# Protein content of wild-type mouse brain mitochondria resolved by blue native electrophoresis (1 to 370 of 1853)

Mitochondria were purified from the whole brain of an 8-week-old wild-type mouse. They were gently solubilized with digitonin so that respiratory complexes and supercomplexes stay intact, then separated by blue native gel electrophoresis. Each gel lane was cut into slices that were analysed by mass spectrometry, and summing a protein across all slices gives its overall abundance in the preparation. The sample is the control for a study of mice lacking CLPP, the mitochondrial matrix protease whose loss causes Perrault syndrome.

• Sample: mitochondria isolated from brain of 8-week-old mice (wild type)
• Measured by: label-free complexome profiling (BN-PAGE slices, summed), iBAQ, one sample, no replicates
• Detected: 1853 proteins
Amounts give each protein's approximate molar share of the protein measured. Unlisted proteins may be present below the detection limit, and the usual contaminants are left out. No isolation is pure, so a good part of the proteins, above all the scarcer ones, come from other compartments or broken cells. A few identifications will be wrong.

Slc25a4: 100000 ppm, usual location: mitochondrion and membrane; Atp5f1a: 77000 ppm, usual location: mitochondrion and cell membrane; Atp5f1b: 60000 ppm, usual location: mitochondrion; Atp5f1c: 31000 ppm, usual location: mitochondrion; Slc25a3: 24000 ppm, usual location: mitochondrion; Mdh2: 23000 ppm, usual location: mitochondrion; Aco2: 19000 ppm, usual location: mitochondrion; Ndufa4: 18000 ppm, usual location: mitochondrion; Atp5pb: 18000 ppm, usual location: mitochondrion; Mtatp8: 14000 ppm, usual location: mitochondrion; Atp5pd: 13000 ppm, usual location: mitochondrion; Idh3a: 13000 ppm, usual location: mitochondrion.
Slc25a12: 11000 ppm, usual location: mitochondrion; Atp5mk: 11000 ppm, usual location: mitochondrion; Mtco2: 10000 ppm, usual location: mitochondrion; Vdac1: 9800 ppm, usual location: mitochondrion and cell membrane; Ndufa10: 9600 ppm, usual location: mitochondrion; Ndufa9: 9300 ppm, usual location: mitochondrion; Slc25a11: 9000 ppm, usual location: mitochondrion; Cox6b1: 8700 ppm, usual location: mitochondrion; Slc25a5: 8600 ppm, usual location: mitochondrion and membrane; Tuba1b: 8600 ppm, usual location: cytoplasm and cytoskeleton; Uqcrc1: 8600 ppm, usual location: mitochondrion; Cyc1: 8000 ppm, usual location: mitochondrion.
Atp1b1: 7900 ppm, usual location: cell membrane and apical cell membrane; Ndufa5: 7900 ppm, usual location: mitochondrion; Ndufa11: 7500 ppm, usual location: mitochondrion; Mgst3: 7500 ppm, usual location: mitochondrion; Atp5po: 7300 ppm, usual location: mitochondrion; Tubb4b: 7300 ppm, usual location: cytoplasm and cytoskeleton; Ndufs3: 7000 ppm, usual location: mitochondrion; Atp5me: 7000 ppm, usual location: mitochondrion; Uqcrc2: 6900 ppm, usual location: mitochondrion; Abat: 6900 ppm, usual location: mitochondrion; Cox4i1: 6600 ppm, usual location: mitochondrion; Atp1a2: 6500 ppm, usual location: membrane and cell membrane.
Cisd1: 6400 ppm, usual location: mitochondrion; Sod2: 6300 ppm, usual location: mitochondrion; Cs: 6300 ppm, usual location: mitochondrion; Oxct1: 6200 ppm, usual location: mitochondrion; Atp5f1d: 6100 ppm, usual location: mitochondrion; Atp5f1e: 5400 ppm, usual location: mitochondrion; Atp5mg: 5200 ppm, usual location: mitochondrion; Slc25a22: 5200 ppm, usual location: mitochondrion; Gpm6a: 4800 ppm, usual location: cell membrane and cell projection; Got2: 4800 ppm, usual location: mitochondrion and cell membrane; Atp1a3: 4500 ppm, usual location: cell membrane; Atp5mf: 4400 ppm, usual location: mitochondrion.
Sdha: 4200 ppm, usual location: mitochondrion; Sfxn3: 4200 ppm, usual location: mitochondrion; Uqcr10: 4200 ppm, usual location: mitochondrion; Vdac2: 4100 ppm, usual location: mitochondrion and membrane; Cycs: 4000 ppm, usual location: mitochondrion; Sucla2: 3900 ppm, usual location: mitochondrion; Ndufv1: 3900 ppm, usual location: mitochondrion; Dld: 3600 ppm, usual location: mitochondrion and nucleus; Phb1: 3600 ppm, usual location: mitochondrion and nucleus; Cfl1: 3400 ppm, usual location: nucleus and cytoplasm; Slc1a2: 3200 ppm, usual location: cell membrane; Gapdh: 3100 ppm, usual location: cytoplasm and cytosol.
Ywhae: 3100 ppm, usual location: nucleus and cytoplasm; Slc1a3: 3000 ppm, usual location: cell membrane; Ndufs1: 3000 ppm, usual location: mitochondrion; Ywhaz: 3000 ppm, usual location: cytoplasm and melanosome; Pdha1: 3000 ppm, usual location: mitochondrion; Hspd1: 3000 ppm, usual location: mitochondrion; Hspe1: 2900 ppm, usual location: mitochondrion; Fh: 2900 ppm, usual location: mitochondrion and cytoplasm; Idh3b: 2900 ppm; Mtch2: 2900 ppm, usual location: mitochondrion; Uqcrfs1: 2900 ppm, usual location: mitochondrion; Stxbp1: 2900 ppm, usual location: cytoplasm and cytosol.
Cox6c: 2700 ppm, usual location: mitochondrion; Rab3a: 2700 ppm, usual location: cytoplasm and cytosol; Ndufb10: 2700 ppm, usual location: mitochondrion; Cd81: 2700 ppm, usual location: cell membrane and basolateral cell membrane; Uqcrq: 2600 ppm, usual location: mitochondrion; Apoo: 2600 ppm, usual location: mitochondrion and endoplasmic reticulum; Cox7c: 2600 ppm, usual location: mitochondrion; Ndufs2: 2500 ppm, usual location: mitochondrion; Tufm: 2500 ppm, usual location: mitochondrion; Ckb: 2500 ppm, usual location: cytoplasm and cytosol; Sfxn5: 2400 ppm, usual location: mitochondrion; Ndufv2: 2400 ppm, usual location: mitochondrion.
Cox5a: 2200 ppm, usual location: mitochondrion; Prdx3: 2200 ppm, usual location: mitochondrion and cytoplasm; Them4: 2100 ppm, usual location: cell membrane and cell projection; Ndufs5: 2100 ppm, usual location: mitochondrion; Pdhb: 2100 ppm, usual location: mitochondrion; Actb/Actg1: 2100 ppm, usual location: cytoplasm and cytoskeleton; Cox5b: 2100 ppm, usual location: mitochondrion; Ndufs8: 2000 ppm, usual location: mitochondrion; Gpd2: 2000 ppm, usual location: mitochondrion; Glud1: 1900 ppm, usual location: mitochondrion and endoplasmic reticulum; Acat1: 1900 ppm, usual location: mitochondrion; Etfa: 1900 ppm, usual location: mitochondrion.
Mtnd1: 1800 ppm, usual location: mitochondrion; Ndufa8: 1800 ppm, usual location: mitochondrion; Phb2: 1800 ppm, usual location: mitochondrion and cytoplasm; Tuba1a/Tuba3a: 1700 ppm, usual location: cytoplasm and cytoskeleton; Atp1b2: 1700 ppm, usual location: cell membrane; Vdac3: 1700 ppm, usual location: mitochondrion and membrane; Hba: 1700 ppm; Ndufb2: 1600 ppm, usual location: mitochondrion; Ndufb4: 1600 ppm, usual location: mitochondrion; Idh3g: 1600 ppm, usual location: mitochondrion; Sdhb: 1600 ppm, usual location: mitochondrion; Gnao1: 1600 ppm, usual location: cell membrane and membrane.
Plp1: 1500 ppm, usual location: cell membrane and myelin membrane; Cox7a2: 1500 ppm, usual location: mitochondrion; Gls: 1500 ppm, usual location: mitochondrion and cytoplasm; Gnb1: 1500 ppm; Hk1: 1500 ppm, usual location: mitochondrion and cytoplasm; Ndufa13: 1500 ppm, usual location: mitochondrion and nucleus; Arf1/Arf3: 1400 ppm, usual location: Golgi and synapse; Aldh5a1: 1400 ppm, usual location: mitochondrion; Ogdh: 1400 ppm, usual location: mitochondrion and nucleus; Aldh2: 1400 ppm, usual location: mitochondrion; Cox6a1: 1300 ppm, usual location: mitochondrion; Ndufa2: 1300 ppm, usual location: mitochondrion.
Mpc2: 1300 ppm, usual location: mitochondrion; Ndufb7: 1300 ppm, usual location: mitochondrion; Ndufs4: 1300 ppm, usual location: mitochondrion; Tuba4a: 1200 ppm, usual location: cytoplasm and cytoskeleton; Bdh1: 1200 ppm, usual location: mitochondrion; Ociad2: 1200 ppm, usual location: endosome and mitochondrion; Dpysl2: 1200 ppm, usual location: cytoplasm and cytosol; Hadha: 1200 ppm, usual location: mitochondrion; Hspa9: 1100 ppm, usual location: mitochondrion and nucleus; Gdi1: 1100 ppm, usual location: cytoplasm and Golgi; Mbp: 1100 ppm, usual location: myelin membrane and cytoplasm; Etfdh: 1100 ppm, usual location: mitochondrion.
Atp1a1: 1100 ppm, usual location: cell membrane and basolateral cell membrane; Mtnd5: 1100 ppm, usual location: mitochondrion; Aldoc: 1100 ppm; Eno2: 1100 ppm, usual location: cytoplasm and cell membrane; Rab10: 1100 ppm, usual location: cytoplasmic vesicle membrane and Golgi; Nipsnap1: 1100 ppm, usual location: mitochondrion; Gdap1: 1000 ppm, usual location: mitochondrion and cytoplasm; Syn2: 1000 ppm, usual location: synapse; Ogdhl: 1000 ppm; Opa1: 1000 ppm, usual location: mitochondrion; Hbb-b1: 1000 ppm; Eno1: 1000 ppm, usual location: cytoplasm and cell membrane.
Tomm70: 990 ppm, usual location: mitochondrion; Fis1: 990 ppm, usual location: mitochondrion and peroxisome; Mtnd4: 990 ppm, usual location: mitochondrion; Tmem65: 980 ppm, usual location: cell membrane and mitochondrion; Ppia: 980 ppm, usual location: cytoplasm and secreted; Ldhb: 980 ppm, usual location: cytoplasm and mitochondrion; Ndufa6: 970 ppm, usual location: mitochondrion; Cyb5b: 950 ppm, usual location: mitochondrion; Cltc: 910 ppm, usual location: cytoplasmic vesicle membrane and membrane; Rab6b: 880 ppm, usual location: Golgi and endoplasmic reticulum; Vamp2/Vamp3: 870 ppm, usual location: cytoplasmic vesicle and secretory vesicle; Ndufa12: 860 ppm, usual location: mitochondrion.
Hsd17b10: 860 ppm, usual location: mitochondrion; Nme2: 850 ppm, usual location: cytoplasm and cell projection; Exog: 850 ppm, usual location: mitochondrion; Ndufb3: 840 ppm, usual location: mitochondrion; Tubb4a: 840 ppm, usual location: cytoplasm and cytoskeleton; Slc6a11: 840 ppm, usual location: cell membrane; Iars2: 830 ppm, usual location: mitochondrion; Sfxn1: 830 ppm, usual location: mitochondrion; Slc12a5: 820 ppm, usual location: cell membrane and cell projection; Sdr39u1: 820 ppm; Ndufs7: 810 ppm, usual location: mitochondrion; Ndufb1: 800 ppm, usual location: mitochondrion.
Ndufb9: 800 ppm, usual location: mitochondrion; Ywhag: 790 ppm, usual location: cytoplasm and cytosol; Micos13: 750 ppm, usual location: mitochondrion; Sccpdh: 740 ppm; Suclg1: 740 ppm, usual location: mitochondrion; Immt: 730 ppm, usual location: mitochondrion; Sdhc: 710 ppm, usual location: mitochondrion; Acot13: 700 ppm, usual location: cytoplasm and cytosol; Hadh: 690 ppm, usual location: mitochondrion and nucleus; Opa3: 680 ppm, usual location: mitochondrion; Mtx2: 670 ppm, usual location: mitochondrion; Ahcyl1: 660 ppm, usual location: endoplasmic reticulum and cytoplasm.
Nsf: 660 ppm, usual location: cytoplasm; Syp: 650 ppm, usual location: cytoplasmic vesicle and secretory vesicle; Ckmt1: 650 ppm, usual location: mitochondrion; Pgam1: 640 ppm; Eef1a2: 640 ppm, usual location: endoplasmic reticulum; Nt5dc3: 630 ppm; Etfb: 620 ppm, usual location: mitochondrion; Bcs1l: 620 ppm, usual location: mitochondrion; Rab1a: 610 ppm; Nipsnap2: 610 ppm, usual location: mitochondrion and cytoplasm; Hspa8: 600 ppm, usual location: cytoplasm and melanosome; Tubb2a: 600 ppm, usual location: cytoplasm and cytoskeleton.
Tpi1: 570 ppm, usual location: cytoplasm; Mpc1: 570 ppm, usual location: mitochondrion; Acsl6: 570 ppm, usual location: mitochondrion and peroxisome; Atp2b2: 570 ppm, usual location: cell membrane and apical cell membrane; Aldoa: 560 ppm, usual location: cytoplasm and myofibril; Hadhb: 560 ppm, usual location: mitochondrion and endoplasmic reticulum; Syt1: 550 ppm, usual location: cytoplasmic vesicle and secretory vesicle membrane; Ndufb5: 540 ppm, usual location: mitochondrion; Dlst: 540 ppm, usual location: mitochondrion and nucleus; Uqcrb: 540 ppm, usual location: mitochondrion; Hsdl1: 530 ppm, usual location: mitochondrion; Timm50: 520 ppm, usual location: mitochondrion.
Ttyh1: 510 ppm, usual location: cell membrane; Pc: 510 ppm, usual location: mitochondrion; Prdx5: 510 ppm, usual location: mitochondrion and cytoplasm; Comtd1: 510 ppm, usual location: membrane; Dnajc5: 510 ppm, usual location: cytoplasm and cytosol; Hibadh: 510 ppm, usual location: mitochondrion; Maob: 500 ppm, usual location: mitochondrion; Pkm: 500 ppm, usual location: cytoplasm and nucleus; Gnb2: 490 ppm, usual location: cytoplasm and perinuclear region; Cend1: 490 ppm, usual location: membrane; Hint2: 480 ppm, usual location: mitochondrion; Letm1: 480 ppm, usual location: mitochondrion.
Nptn: 470 ppm, usual location: cell membrane and postsynaptic density; Ndrg2: 470 ppm, usual location: cytoplasm and perinuclear region; Gpm6b: 460 ppm, usual location: membrane and cell membrane; Isoc2a: 460 ppm, usual location: cytoplasm and nucleus; Snap91: 450 ppm, usual location: cell membrane and membrane; Atp2a2: 450 ppm, usual location: endoplasmic reticulum and sarcoplasmic reticulum membrane; Me3: 450 ppm, usual location: mitochondrion; Mdh1: 440 ppm, usual location: cytoplasm and cytosol; Ndufb8: 440 ppm, usual location: mitochondrion; Slc3a2: 440 ppm, usual location: apical cell membrane and cell membrane; Slc2a3: 440 ppm, usual location: cell membrane and perikaryon; Cnp: 430 ppm, usual location: membrane and melanosome.
Ndufc2: 430 ppm, usual location: mitochondrion; Gdap1l1: 430 ppm; Tomm22: 430 ppm, usual location: mitochondrion; Atp6v0d1: 430 ppm, usual location: membrane and lysosome; Echs1: 430 ppm, usual location: mitochondrion; Abcb7: 420 ppm, usual location: mitochondrion; Agk: 420 ppm, usual location: mitochondrion; Stx1b: 420 ppm, usual location: membrane; Slc25a10: 410 ppm, usual location: mitochondrion; Ak3: 410 ppm, usual location: mitochondrion; Ywhab: 410 ppm, usual location: cytoplasm and melanosome; Samm50: 410 ppm, usual location: mitochondrion and cytoplasm.
Prxl2a: 410 ppm, usual location: cytoplasm and secreted; Maoa: 400 ppm, usual location: mitochondrion; Fahd2a: 400 ppm, usual location: mitochondrion; Aldh1b1: 400 ppm, usual location: mitochondrion; Slc6a1: 400 ppm, usual location: cell membrane and presynapse; Ldha: 390 ppm, usual location: cytoplasm; Acad9: 390 ppm, usual location: mitochondrion; Rab7a: 390 ppm, usual location: cytoplasmic vesicle and phagosome membrane; Slc4a4: 380 ppm, usual location: basolateral cell membrane and cell membrane; Tppp: 380 ppm, usual location: Golgi and cytoplasm; Aifm1: 370 ppm, usual location: mitochondrion and cytoplasm; Idh2: 350 ppm, usual location: mitochondrion.
Pccb: 350 ppm, usual location: mitochondrion; Oat: 350 ppm, usual location: mitochondrion; Syn1: 340 ppm, usual location: synapse and Golgi; Lonp1: 340 ppm, usual location: mitochondrion; Atp2b1: 330 ppm, usual location: cell membrane and basolateral cell membrane; Rab3c: 330 ppm, usual location: cell membrane; Lrpprc: 320 ppm, usual location: mitochondrion and nucleus; Ivd: 320 ppm, usual location: mitochondrion; Mtco1: 320 ppm, usual location: mitochondrion; Ca2: 320 ppm, usual location: cytoplasm and cell membrane; Uqcrh: 310 ppm, usual location: mitochondrion; Snap25: 310 ppm, usual location: cytoplasm and perinuclear region.
Tomm20: 300 ppm, usual location: mitochondrion; Prdx2: 300 ppm, usual location: cytoplasm; Slc25a18: 300 ppm, usual location: mitochondrion; Tubb3: 300 ppm, usual location: cytoplasm and cytoskeleton; Rab2a: 300 ppm, usual location: endoplasmic reticulum and melanosome; Ndufa7: 300 ppm, usual location: mitochondrion; C1qbp: 300 ppm, usual location: mitochondrion and nucleus; Ndufb6: 300 ppm, usual location: mitochondrion; Hsp90aa1: 290 ppm, usual location: nucleus and cytoplasm; Dnm1: 290 ppm; Tmem14c: 290 ppm, usual location: mitochondrion; Fam162a: 290 ppm, usual location: mitochondrion.
Ndufs6: 290 ppm, usual location: mitochondrion; Hdhd2: 290 ppm; Stoml2: 280 ppm, usual location: cell membrane and mitochondrion; Gatd3: 280 ppm, usual location: mitochondrion; Ppp3ca: 280 ppm, usual location: cytoplasm and cell membrane; Tomm40: 280 ppm, usual location: mitochondrion; Arpc3: 280 ppm, usual location: cytoplasm and cytoskeleton; Glul: 270 ppm, usual location: cytoplasm and cytosol; Slc2a1: 270 ppm, usual location: cell membrane and photoreceptor inner segment; Gstm1: 270 ppm, usual location: cytoplasm; Ndufa3: 270 ppm, usual location: mitochondrion; Syngr1: 270 ppm, usual location: cytoplasmic vesicle and secretory vesicle.
Rab3b: 260 ppm, usual location: cell membrane and Golgi; Cyb5r1: 260 ppm, usual location: membrane; Rab5c: 260 ppm, usual location: cell membrane and early endosome membrane; Mtarc2: 250 ppm, usual location: mitochondrion and peroxisome; Gabrg2: 250 ppm, usual location: postsynaptic cell membrane and cell membrane; Got1: 250 ppm, usual location: cytoplasm; Txn2: 250 ppm, usual location: mitochondrion; Ehd3: 250 ppm, usual location: recycling endosome membrane and cell membrane; Rhot1: 250 ppm, usual location: mitochondrion; Cds2: 250 ppm, usual location: endoplasmic reticulum; Napb: 250 ppm, usual location: membrane; Tmem256: 250 ppm, usual location: membrane.
Cyb5r3: 250 ppm, usual location: endoplasmic reticulum and mitochondrion; Kcnj10: 250 ppm, usual location: membrane and basolateral cell membrane; Septin7: 240 ppm, usual location: cytoplasm and chromosome; Mcu: 240 ppm, usual location: mitochondrion; Ywhah: 240 ppm, usual location: cytoplasm; Cdipt: 240 ppm, usual location: endoplasmic reticulum and cell membrane; Calr: 240 ppm, usual location: endoplasmic reticulum and cytoplasm; Rtn1: 240 ppm; Chchd3: 230 ppm, usual location: mitochondrion and cytoplasm; Pcca: 230 ppm, usual location: mitochondrion; Sncb: 230 ppm, usual location: cytoplasm; Acadsb: 230 ppm, usual location: mitochondrion.
Atp6v1e1: 230 ppm, usual location: apical cell membrane and cytoplasmic vesicle; Slc25a20: 230 ppm, usual location: mitochondrion; Higd1a: 220 ppm, usual location: mitochondrion; Ptges2: 220 ppm, usual location: Golgi and nucleus; Gstz1: 220 ppm, usual location: cytoplasm; Acadm: 220 ppm, usual location: mitochondrion; Naxe: 210 ppm, usual location: mitochondrion and secreted; Atp6v0a1: 210 ppm, usual location: cytoplasmic vesicle and clathrin-coated vesicle membrane; Cdc42: 210 ppm, usual location: cell membrane and midbody; Arpc4: 210 ppm, usual location: cytoplasm and cytoskeleton; Tmem11: 210 ppm, usual location: mitochondrion; Snca: 210 ppm, usual location: cytoplasm and membrane.
Acot9/Acot10: 200 ppm, usual location: mitochondrion; Atp6v1a: 200 ppm, usual location: cytoplasm and cytosol; Gnaq: 200 ppm, usual location: cell membrane and Golgi; Ywhaq: 200 ppm, usual location: cytoplasm; Dnajc11: 200 ppm, usual location: mitochondrion; Acsbg1: 200 ppm, usual location: cytoplasm and cytoplasmic vesicle; Slc25a27: 200 ppm, usual location: mitochondrion and cell projection; Ndufaf3: 200 ppm, usual location: nucleus and mitochondrion; Ndufaf2: 200 ppm, usual location: mitochondrion; Trap1: 200 ppm, usual location: mitochondrion; Fkbp2: 190 ppm, usual location: endoplasmic reticulum; Eci1: 190 ppm, usual location: mitochondrion.
Fxyd6: 190 ppm, usual location: cell membrane; Acot7: 190 ppm, usual location: cytoplasm and cytosol; Armc1: 190 ppm, usual location: cytoplasm and mitochondrion; Dlat: 190 ppm, usual location: mitochondrion; Timm22: 180 ppm, usual location: mitochondrion; Atp1b3: 180 ppm, usual location: apical cell membrane and basolateral cell membrane; Atp6v1b2: 180 ppm, usual location: apical cell membrane and melanosome; Prkaca: 170 ppm, usual location: cytoplasm and cell membrane; Cnrip1: 170 ppm; Pdia3: 170 ppm, usual location: endoplasmic reticulum and melanosome; Mff: 170 ppm, usual location: mitochondrion and peroxisome; Tubb5: 170 ppm, usual location: cytoplasm and cytoskeleton.
Rap1b: 170 ppm, usual location: cell membrane and cytoplasm; Mpst: 170 ppm, usual location: cytoplasm and mitochondrion; Mthfd1l: 170 ppm, usual location: mitochondrion; Scamp5: 170 ppm, usual location: cell membrane and Golgi; Acaa2: 170 ppm, usual location: mitochondrion; Hibch: 170 ppm, usual location: mitochondrion; Aldh7a1: 170 ppm, usual location: cytoplasm and cytosol; Pgk1: 170 ppm, usual location: cytoplasm and cytosol; Ndufab1: 160 ppm, usual location: mitochondrion; Pura: 160 ppm, usual location: nucleus; Actr3: 160 ppm, usual location: cytoplasm and cytoskeleton; Rab11b/Rab11a: 160 ppm, usual location: recycling endosome membrane and cytoplasmic vesicle.
Grpel1: 160 ppm, usual location: mitochondrion; Pebp1: 160 ppm, usual location: cytoplasm; Acadl: 160 ppm, usual location: mitochondrion; Dhrs1: 160 ppm, usual location: endoplasmic reticulum; Bcl2l13: 160 ppm, usual location: mitochondrion; Hsp90ab1: 150 ppm, usual location: cytoplasm and melanosome; Cd47: 150 ppm; Slc25a13: 150 ppm, usual location: mitochondrion; Cadm3: 150 ppm, usual location: cell membrane and cell junction; Arpc2: 150 ppm, usual location: cytoplasm and cytoskeleton.

The most abundant proteins are the ADP/ATP translocase, ATP synthase subunits, respiratory chain subunits and citric acid cycle enzymes such as malate dehydrogenase and aconitase. Brain-typical mitochondrial proteins also rank high, including the aspartate/glutamate carrier SLC25A12, the glutamate carrier SLC25A22 and GABA transaminase (ABAT). Na+/K+-ATPase subunits, tubulins and the neuronal membrane glycoprotein M6a show that plasma membrane and cytoskeletal material co-purified, as is common in brain mitochondrial preparations that include synaptic mitochondria. Values are each protein's share of the summed molar (iBAQ) signal of the sample, not absolute amounts.